# Toxoplasma gondii TGGT1_300040 ubiquitin-conjugating enzyme subfamily protein

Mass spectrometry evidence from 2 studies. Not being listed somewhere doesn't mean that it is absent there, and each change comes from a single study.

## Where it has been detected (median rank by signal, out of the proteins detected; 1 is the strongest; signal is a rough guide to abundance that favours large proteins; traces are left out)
* tachyzoites — #3500 of 5300 (1 study)

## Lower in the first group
* Toxoplasma gondii tachyzoites (RH dKU80 background) complemented with TgPRO, grown in human fibroblasts and isolated; 1% oxygen vs 21% oxygen, in parasites with wild-type TgPRO: 1.5x (n=3)
* Toxoplasma gondii tachyzoites (RH dKU80 background) complemented with TgPRO, grown in human fibroblasts and isolated; 1% oxygen vs 21% oxygen, in parasites with RNA-binding-deficient TgPRO mutant: 1.3x (n=3)